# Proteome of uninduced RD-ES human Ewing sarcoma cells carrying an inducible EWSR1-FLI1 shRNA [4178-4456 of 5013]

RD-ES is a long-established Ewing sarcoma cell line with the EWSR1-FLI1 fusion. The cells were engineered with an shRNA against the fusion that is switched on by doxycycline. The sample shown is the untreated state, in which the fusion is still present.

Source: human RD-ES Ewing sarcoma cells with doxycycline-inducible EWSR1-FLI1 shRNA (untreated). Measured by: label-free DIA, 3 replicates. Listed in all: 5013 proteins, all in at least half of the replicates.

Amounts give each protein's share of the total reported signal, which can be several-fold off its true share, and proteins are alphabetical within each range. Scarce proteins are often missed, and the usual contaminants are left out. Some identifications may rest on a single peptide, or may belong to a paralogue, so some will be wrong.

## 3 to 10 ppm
* ABCC9
* ABR
* ABRACL
* AGA
* AGAP3
* ALAD
* ALG6
* ALKBH5
* ALX4
* APOBEC3B
* ARG2
* ARHGEF25
* ARRB2
* ASCC1
* ASH1L
* ATP5F1D
* ATPAF2
* B4GAT1
* BABAM2
* BCAP29
* BDH1
* BMP1
* BRCC3
* BRD1
* C2orf49
* C5orf22
* CAMK1D
* CCDC134
* CCDC136
* CDC42EP1
* CGNL1
* CHMP1B
* CHRAC1
* CHSY1
* CKM
* CLN6
* CLP1
* CLU
* CMTM3
* CNOT11
* CNTRL
* COMMD10
* COMMD4
* COQ5
* CRIPT
* CSNK1E
* CTCF
* CTDP1
* CTNNAL1
* CUTC
* DCAKD
* DCTN5
* DNMT3A
* DNPH1
* DUSP23
* EBF3
* EDEM3
* EED
* EEFSEC
* EI24
* EMP3
* ENY2
* EPB41L5
* EPHB4
* ERGIC2
* ERLEC1
* ESS2
* EXT2
* F2R
* F3
* FASTKD3
* FAT1
* FBXW2
* FDXR
* FIG4
* FSAF1
* G6PC3
* GAP43
* GINS3
* GLDC
* GLRX
* GLRX5
* GMPR
* GOLGA7
* GOLM1
* GPAT4
* GPATCH11
* GRK5
* GSTA2
* GTF2IRD1
* GTPBP6
* HAGH
* HECW2
* HMGN4
* HPCAL1
* HSD17B7
* HSF1
* HSP90AA5P
* IFIT2
* IGF1R
* IMPACT
* INTS12
* INTS14
* ITPR1
* ITPR3
* KGD4
* KIN
* KRAS
* LAGE3
* LARP6
* LIN28B
* LLGL2
* LSM3
* LSM6
* LSM8
* MACROD1
* MAD1L1
* MAIP1
* MANBA
* MAP7D3
* MAPRE3
* MBNL1
* MDK
* MED24
* METTL5
* MFAP2
* MORF4L2
* MOSPD2
* MPC2
* MPI
* MRPL35
* MRPL53
* MRPL54
* MT-ATP8
* MT-ND4
* MTA3
* MTMR12
* MTMR9
* MVB12A
* MYO1E
* NAB2
* NCOA6
* NDC80
* NDUFA11
* NDUFA2
* NDUFA5
* NDUFAF3
* NDUFB1
* NFYC
* NME2P1
* NMRAL1
* NOMO1
* NPC1
* NRM
* NUDT15
* OARD1
* ORC1
* P3H2
* PATJ
* PCDHA13
* PDE6D
* PEX10
* PHKB
* PHPT1
* PHYKPL
* PIP4P1
* PNPO
* POGLUT1
* POLR1F
* POP4
* POP7
* PPP3CB
* PPP4R3B
* PPP6R2
* PRAMEF12
* PRCC
* PRKAB1
* PRMT3
* PRSS8
* PSD4
* PSEN1
* PTDSS2
* PTP4A2
* PTRHD1
* PVR
* R3HDM1
* RAB31
* RAB33B
* RAB3A
* RAF1
* RANBP6
* RAP2C
* RAPGEF1
* RBFOX2
* RBMXL1
* RBPJ
* REEP4
* RIN1
* RMND1
* RNF25
* RPRD1A
* RPUSD2
* RXRA
* SAAL1
* SBF2
* SBNO1
* SCML2
* SCO2
* SLAIN1
* SLC29A1
* SLC31A1
* SLC39A14
* SLC43A2
* SLC4A2
* SLU7
* SMAP2
* SNCA
* SNX4
* SPAST
* SPTY2D1
* SSC5D
* STAG1
* STARD7
* STK17B
* STK38
* STX10
* STX5
* SUMO2
* SURF1
* SYNGR1
* SYT1
* SYT15
* TARBP2
* TBCK
* TCP11L1
* TDP2
* TEX264
* TEX9
* TMED3
* TMED8
* TMEM123
* TMEM184C
* TMEM41A
* TNS1
* TOX4
* TP53I11
* TPRKB
* TRAPPC2L
* TRAPPC5
* TRIM71
* TRMT11
* TSEN34
* TSPAN5
* TTC13
* TTC4
* TTL
* UBE2D2
* USP16
* USP28
* VCPIP1
* VPS37B
* VPS39
* WAC
* WASF1
* WASHC2A
* WASL
* YIPF3
* YIPF4
* YIPF5
* ZCCHC17
* ZFC3H1
* ZFPL1
* ZNF106
* ZNF579
* ZNF581
* ZNF706
* ZNHIT2
* ZSCAN20
* ZWILCH